Protein abundance in uninfected J774A.1 mouse macrophages (rows 1–215 of 431)

J774A.1 is a mouse macrophage-like cell line commonly used to model how mycobacteria are taken up and handled by host phagocytes. These cells were grown in serum-containing medium and left uninfected, serving as the reference for cells exposed to Mycobacterium smegmatis.

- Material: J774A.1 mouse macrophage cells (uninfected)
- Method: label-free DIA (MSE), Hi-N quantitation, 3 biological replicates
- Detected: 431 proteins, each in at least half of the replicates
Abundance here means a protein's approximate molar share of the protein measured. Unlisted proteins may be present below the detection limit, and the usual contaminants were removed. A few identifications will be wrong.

rank	symbol	protein	amount (%)
1	Actb/Actg1	Actin, cytoplasmic 1	9.9
2	H4c1	Histone H4	3.6
3	H3-5/H3c1/H3c2/…	Histone H3.3C	2.5
4	Pgam1/Pgam2	Phosphoglycerate mutase 1	1.8
5	H2bc7/H2bc3/H2bc12/…	Histone H2B type 1-F/J/L	1.6
6	Hsp90ab1	Heat shock protein HSP 90-beta	1.4
7	Gapdh	Glyceraldehyde-3-phosphate dehydrogenase	1.1
8	Rpl27	Large ribosomal subunit protein eL27	1.1
9	Ncl	Nucleolin	1
10	Rack1	Small ribosomal subunit protein RACK1	1
11	Coro1a	Coronin-1A	1
12	Rpl4	Large ribosomal subunit protein uL4	0.91
13	Plec	Plectin	0.9
14	Eef1a1	Elongation factor 1-alpha 1	0.87
15	Rpl7a	Large ribosomal subunit protein eL8	0.8
16	H1-3/H1-2	Histone H1.3	0.79
17	Pkm	Pyruvate kinase PKM	0.74
18	Cfl1/Cfl2	Cofilin-1	0.73
19	Myh9	Myosin-9	0.68
20	Tubb5	Tubulin beta-5 chain	0.64
21	H1-4/H1-6	Histone H1.4	0.63
22	Rpl3	Large ribosomal subunit protein uL3	0.62
23	Rps3	Small ribosomal subunit protein uS3	0.61
24	Rpl19	Large ribosomal subunit protein eL19	0.61
25	Ldha	L-lactate dehydrogenase A chain	0.58
26	Rps27a/Ubb/Ubc/…	Ubiquitin-ribosomal protein eS31 fusion protein	0.58
27	Rpl10	Large ribosomal subunit protein uL16	0.57
28	Rps2	Small ribosomal subunit protein uS5	0.57
29	Cse1l	Exportin-2	0.56
30	Vim	Vimentin	0.56
31	H1-5	Histone H1.5	0.56
32	Ppia	Peptidyl-prolyl cis-trans isomerase A	0.54
33	Rpl18a	Large ribosomal subunit protein eL20	0.52
34	Rplp0	Large ribosomal subunit protein uL10	0.52
35	Rac2/Rac1/Rac3	Ras-related C3 botulinum toxin substrate 2	0.52
36	Rpl12	Large ribosomal subunit protein uL11	0.49
37	Rps8	Small ribosomal subunit protein eS8	0.49
38	Rpl15	Large ribosomal subunit protein eL15	0.48
39	Rps6	Small ribosomal subunit protein eS6	0.46
40	Rpl5	Large ribosomal subunit protein uL18	0.45
41	Tkt	Transketolase	0.45
42	Calr	Calreticulin	0.45
43	Rpl9	Large ribosomal subunit protein uL6	0.45
44	Myl12b/Myl9	Myosin regulatory light chain 12B	0.44
45	Rpl7	Large ribosomal subunit protein uL30	0.43
46	Rpl22	Large ribosomal subunit protein eL22	0.43
47	Rpl18	Large ribosomal subunit protein eL18	0.41
48	Rps3a	Small ribosomal subunit protein eS1	0.41
49	Rplp2	Large ribosomal subunit protein P2	0.4
50	Atp5f1a	ATP synthase F(1) complex subunit alpha, mitochondrial	0.4
51	Actr3	Actin-related protein 3	0.4
52	Canx	Calnexin	0.4
53	Rps14	Small ribosomal subunit protein uS11	0.39
54	Eef2	Elongation factor 2	0.39
55	Arpc1b	Actin-related protein 2/3 complex subunit 1B	0.39
56	Caprin1	Caprin-1	0.38
57	Hspa5	Endoplasmic reticulum chaperone BiP	0.37
58	Rpl13	Large ribosomal subunit protein eL13	0.37
59	Rpl13a	Large ribosomal subunit protein uL13	0.36
60	Anxa2	Annexin A2	0.36
61	Sptan1	Spectrin alpha chain, non-erythrocytic 1	0.35
62	Hsp90b1	Endoplasmin	0.35
63	Pgk1	Phosphoglycerate kinase 1	0.34
64	Rps11	Small ribosomal subunit protein uS17	0.34
65	Rps17	Small ribosomal subunit protein eS17	0.34
66	Rpl30	Large ribosomal subunit protein eL30	0.34
67	Slc25a5/Slc25a31	ADP/ATP translocase 2	0.34
68	Atp5f1b	ATP synthase F(1) complex catalytic subunit beta, mitochondrial	0.34
69	Cct5	T-complex protein 1 subunit epsilon	0.34
70	Vdac2	Non-selective voltage-gated ion channel VDAC2	0.33
71	Pa2g4	Proliferation-associated protein 2G4	0.33
72	Rpl8	Large ribosomal subunit protein uL2	0.32
73	Wdr1	WD repeat-containing protein 1	0.32
74	Iap	IgE-binding protein	0.31
75	Hnrnpl	Heterogeneous nuclear ribonucleoprotein L	0.31
76	Rpl14	Large ribosomal subunit protein eL14	0.31
77	Ddx5	Probable ATP-dependent RNA helicase DDX5	0.3
78	Kalrn	Kalirin	0.3
79	Msr1	Macrophage scavenger receptor types I and II	0.29
80	Msn	Moesin	0.29
81	Rps27l/Rps27	Small ribosomal subunit protein eS27-like	0.29
82	Rpl28	Large ribosomal subunit protein eL28	0.29
83	Hsp90aa1	Heat shock protein HSP 90-alpha	0.29
84	Phb1	Prohibitin 1	0.29
85	Fbl/Fbll1	rRNA 2'-O-methyltransferase fibrillarin	0.28
86	Lmnb1	Lamin-B1	0.28
87	Eprs1	Bifunctional glutamate/proline--tRNA ligase	0.28
88	Uqcrc1	Cytochrome b-c1 complex subunit 1, mitochondrial	0.28
89	Rpl23	Large ribosomal subunit protein uL14	0.27
90	Clic1	Chloride intracellular channel protein 1	0.27
91	Hnrnpa3	Heterogeneous nuclear ribonucleoprotein A3	0.27
92	Cdc37	Hsp90 co-chaperone Cdc37	0.27
93	Rpl23a	Large ribosomal subunit protein uL23	0.27
94	Myh11	Myosin-11	0.27
95	Tuba4a	Tubulin alpha-4A chain	0.26
96	Hspd1	60 kDa heat shock protein, mitochondrial	0.26
97	Rpl37a	Large ribosomal subunit protein eL43	0.26
98	Rpn1	Dolichyl-diphosphooligosaccharide--protein glycosyltransferase subunit 1	0.26
99	Hspa8	Heat shock cognate 71 kDa protein	0.26
100	Trim28	Transcription intermediary factor 1-beta	0.26
101	Psmd3	26S proteasome non-ATPase regulatory subunit 3	0.26
102	Ran/Rasl2-9	GTP-binding nuclear protein Ran	0.25
103	Vcp	Transitional endoplasmic reticulum ATPase	0.25
104	Dnaja2	DnaJ homolog subfamily A member 2	0.24
105	Cad	Multifunctional protein CAD	0.24
106	Wdr17	WD repeat domain 17	0.24
107	Prdx1	Peroxiredoxin-1	0.24
108	Actr2	Actin-related protein 2	0.24
109	Rps18	Small ribosomal subunit protein uS13	0.24
110	Cltc	Clathrin heavy chain 1	0.24
111	Rpl36a	Large ribosomal subunit protein eL42	0.23
112	Rpl35a	Large ribosomal subunit protein eL33	0.23
113	Gnai2	Guanine nucleotide-binding protein G(i) subunit alpha-2	0.23
114	Phb2	Prohibitin-2	0.23
115	Lmna	Prelamin-A/C	0.23
116	D1Pas1/Ddx3y/Ddx3x	Putative ATP-dependent RNA helicase Pl10	0.22
117	Ep400	E1A-binding protein p400	0.22
118	Atp1a2	Sodium/potassium-transporting ATPase subunit alpha-2	0.22
119	Tubb6	Tubulin beta-6 chain	0.22
120	Hnrnpu	Heterogeneous nuclear ribonucleoprotein U	0.21
121	Srsf1	Serine/arginine-rich splicing factor 1	0.21
122	Srsf3	Serine/arginine-rich splicing factor 3	0.21
123	Rpl17	Large ribosomal subunit protein uL22	0.21
124	Lrp1b	Low-density lipoprotein receptor-related protein 1B	0.21
125	Atp5pd	ATP synthase peripheral stalk subunit d, mitochondrial	0.2
126	Hnrnph2/Hnrnph1	Heterogeneous nuclear ribonucleoprotein H2	0.2
127	Mybbp1a	Myb-binding protein 1A	0.2
128	Myl6/Myl1/Myl6b	Myosin light polypeptide 6	0.2
129	Dnm2/Dnm1	Dynamin-2	0.2
130	M6pr	Cation-dependent mannose-6-phosphate receptor	0.2
131	Tcp1	T-complex protein 1 subunit alpha	0.2
132	Hnrnpa1	Heterogeneous nuclear ribonucleoprotein A1	0.2
133	Actn4	Alpha-actinin-4	0.2
134	Rps15a	Small ribosomal subunit protein uS8	0.2
135	Immt	MICOS complex subunit Mic60	0.2
136	Got2	Aspartate aminotransferase, mitochondrial	0.19
137	Rab1b/Rab1a	Ras-related protein Rab-1B	0.19
138	Uqcrh	Cytochrome b-c1 complex subunit 6, mitochondrial	0.19
139	Anxa5	Annexin A5	0.19
140	Rps13	Small ribosomal subunit protein uS15	0.19
141	Gnb2	Guanine nucleotide-binding protein G(I)/G(S)/G(T) subunit beta-2	0.19
142	Ywhaz	14-3-3 protein zeta/delta	0.19
143	Cyb5a	Cytochrome b5	0.19
144	Hspa9	Stress-70 protein, mitochondrial	0.18
145	Hmgb2	High mobility group protein B2	0.18
146	Rpn2	Dolichyl-diphosphooligosaccharide--protein glycosyltransferase subunit 2	0.18
147	Atp1a1/Atp1a3	Sodium/potassium-transporting ATPase subunit alpha-1	0.18
148	Oasl1	2'-5'-oligoadenylate synthase-like protein 1	0.18
149	Eno1	Alpha-enolase	0.18
150	Eftud2	116 kDa U5 small nuclear ribonucleoprotein component	0.18
151	Eif4a1	Eukaryotic initiation factor 4A-I	0.18
152	Rps16	Small ribosomal subunit protein uS9	0.18
153	Myh14	Myosin-14	0.18
154	Akr1a1	Aldo-keto reductase family 1 member A1	0.17
155	Dhx9	ATP-dependent RNA helicase A	0.17
156	Srsf2	Serine/arginine-rich splicing factor 2	0.17
157	Dnah3	Dynein axonemal heavy chain 3	0.17
158	Rps26	Small ribosomal subunit protein eS26	0.17
159	Eif2s3x	Eukaryotic translation initiation factor 2 subunit 3, X-linked	0.17
160	Glud1	Glutamate dehydrogenase 1, mitochondrial	0.17
161	Pgd	6-phosphogluconate dehydrogenase, decarboxylating	0.17
162	Eif3l	Eukaryotic translation initiation factor 3 subunit L	0.17
163	Dnmt1	DNA (cytosine-5)-methyltransferase 1	0.17
164	Ddx21	Nucleolar RNA helicase 2	0.17
165	Atp5pb	ATP synthase peripheral stalk subunit b, mitochondrial	0.17
166	Atp2a1	Sarcoplasmic/endoplasmic reticulum calcium ATPase 1	0.16
167	Cux1	Protein CASP	0.16
168	Flna	Filamin-A	0.16
169	Cct4	T-complex protein 1 subunit delta	0.16
170	Cct3	T-complex protein 1 subunit gamma	0.16
171	Aldoa	Fructose-bisphosphate aldolase A	0.16
172	Rps12	Small ribosomal subunit protein eS12	0.16
173	Ina	Alpha-internexin	0.16
174	Rpl34	Large ribosomal subunit protein eL34	0.16
175	Nap1l1	Nucleosome assembly protein 1-like 1	0.15
176	Mpeg1	Macrophage-expressed gene 1 protein	0.15
177	Shmt2	Serine hydroxymethyltransferase, mitochondrial	0.15
178	Fermt3	Fermitin family homolog 3	0.15
179	Cs	Citrate synthase, mitochondrial	0.15
180	Cdk1/Cdk2/Cdk3	Cyclin-dependent kinase 1	0.15
181	Uqcrc2	Cytochrome b-c1 complex subunit 2, mitochondrial	0.15
182	Rnh1	Ribonuclease inhibitor	0.15
183	Rpl27a	Large ribosomal subunit protein uL15	0.15
184	Dars1	Aspartate--tRNA ligase, cytoplasmic	0.15
185	Ctsd	Cathepsin D	0.15
186	Ptprc	Receptor-type tyrosine-protein phosphatase C	0.15
187	Macf1	Microtubule-actin cross-linking factor 1	0.15
188	Hnrnpa2b1	Heterogeneous nuclear ribonucleoproteins A2/B1	0.15
189	Sltm	SAFB-like transcription modulator	0.15
190	Pcna	Proliferating cell nuclear antigen	0.15
191	Bsg	Basigin	0.15
192	Cenpe	Centromere-associated protein E	0.15
193	Pdia3	Protein disulfide-isomerase A3	0.15
194	Npm1	Nucleophosmin	0.15
195	P4hb	Protein disulfide-isomerase	0.15
196	Psmc2	26S proteasome regulatory subunit 7	0.14
197	Tuba1c	Tubulin alpha-1C chain	0.14
198	Vdac1	Non-selective voltage-gated ion channel VDAC1	0.14
199	Actbl2	Beta-actin-like protein 2	0.14
200	Syncrip	Heterogeneous nuclear ribonucleoprotein Q	0.14
201	Cyb5b	Cytochrome b5 type B	0.14
202	Ybx1	Y-box-binding protein 1	0.14
203	Copb2	Coatomer subunit beta'	0.14
204	C1qbp	Complement component 1 Q subcomponent-binding protein, mitochondrial	0.14
205	Mcm2	DNA replication licensing factor MCM2	0.14
206	Lcp1	Plastin-2	0.14
207	Fasn	Fatty acid synthase	0.14
208	Ywhag	14-3-3 protein gamma	0.14
209	Ctsb	Cathepsin B	0.14
210	Atp2a2	Sarcoplasmic/endoplasmic reticulum calcium ATPase 2	0.14
211	Hsph1	Heat shock protein 105 kDa	0.14
212	Iqgap1	Ras GTPase-activating-like protein IQGAP1	0.13
213	Rpl10l	Large ribosomal subunit protein uL16-like	0.13
214	Sqstm1	Sequestosome-1	0.13
215	Mcm5	DNA replication licensing factor MCM5	0.13

Cytoplasmic actin, core histones, glycolytic enzymes and many ribosomal proteins lead the list, as expected for a whole-cell lysate. The leukocyte-specific actin regulator coronin-1A ranks near the top, consistent with the cells' haematopoietic origin.